# Homo sapiens B4DQZ5 cDNA FLJ51634, highly similar to Integrator complex subunit 2

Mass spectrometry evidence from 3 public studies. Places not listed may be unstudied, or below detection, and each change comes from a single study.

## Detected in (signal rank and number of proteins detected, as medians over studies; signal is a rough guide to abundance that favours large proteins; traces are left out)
AML cells: no. 2800 of 5700 (1 study)
T24 cells: no. 3600 of 5700 (1 study)

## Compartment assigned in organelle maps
nucleus: HEK293 cells